Saccharomyces cerevisiae RER1 (Protein RER1)

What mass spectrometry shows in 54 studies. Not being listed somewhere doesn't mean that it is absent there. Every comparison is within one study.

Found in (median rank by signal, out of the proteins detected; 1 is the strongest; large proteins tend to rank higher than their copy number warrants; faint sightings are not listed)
  cultured cells; no. 1500 of 3600 (47 studies, middle half 1200 to 1800)

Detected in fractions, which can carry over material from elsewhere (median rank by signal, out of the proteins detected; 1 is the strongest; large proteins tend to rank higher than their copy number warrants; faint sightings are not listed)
  cultured cells, 24,000 g pellet; no. 400 of 3400 (1 study)
  cultured cells, 78,000 g pellet; no. 400 of 2800 (1 study)
  cultured cells, carbonate-washed membranes; no. 420 of 2900 (1 study)
  cultured cells, ER membranes, Elo3 immunoisolation; no. 390 of 2100 (1 study)
  cultured cells, 12,000 g pellet; no. 520 of 3600 (1 study)
  cultured cells, ER membranes, Rtn1 immunoisolation; no. 420 of 1600 (1 study)
  cultured cells, vacuolar membrane; no. 530 of 2600 (1 study)
  cultured cells, 6,000 g pellet; no. 770 of 4000 (1 study)
  cultured cells, 1,000 g pellet; no. 790 of 3900 (1 study)
  cultured cells, mitochondria; no. 720 of 3000 (1 study)
  cultured cells, 3,000 g pellet; no. 840 of 3900 (1 study)

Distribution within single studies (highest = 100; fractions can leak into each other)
  fractions of cultured cells: ER membranes, Rtn1 immunoisolation 100, carbonate-washed membranes 58, crude membranes 23, whole 8
  fractions of cultured cells: 24,000 g pellet 100, 12,000 g pellet 83, 78,000 g pellet 79, 1,000 g pellet 69, down to cytosol 13

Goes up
  oleate vs glucose as carbon source [whole cells of Saccharomyces cerevisiae strain BY4741]: 1.7× (n=4)

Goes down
  42 °C for 60 min vs 25 °C, wild type [Saccharomyces cerevisiae cells]: 1.9× (n=3)

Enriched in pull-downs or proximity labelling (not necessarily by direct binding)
  Hsp78-GFP pull-down vs control pull-down [anti-GFP pull-downs from Saccharomyces cerevisiae cells grown in galactose medium]: quantified only in WT Hsp78-GFP (n=4)
  ALFA-tagged Lcb1 pull-down vs untagged control pull-down [anti-ALFA pull-downs from Saccharomyces cerevisiae cells]: quantified only in Lcb1 wild type (n=3)
  Phb2-FLAG pull-down vs untagged wild-type control, LDS elution [anti-FLAG pull-downs from lysed mitochondria of Saccharomyces cerevisiae]: quantified only in Phb2-FLAG (n=3)

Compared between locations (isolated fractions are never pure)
  Elo3-isolated ER membranes vs whole cell lysate [Saccharomyces cerevisiae cells expressing Elo3 bait grown in SCD complete medium]: 16× higher (n=3)
  Rtn1-isolated ER membranes vs whole cell lysate [Saccharomyces cerevisiae cells expressing Rtn1 bait grown in SCD complete medium]: 16× higher (n=3)

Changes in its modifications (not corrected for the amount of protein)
  S105 phosphorylation (P25560): nitrogen starvation vs exponential growth, wild type [Saccharomyces cerevisiae wild-type cells grown in synthetic dextrose complete medium]: 2.8× lower (n=6)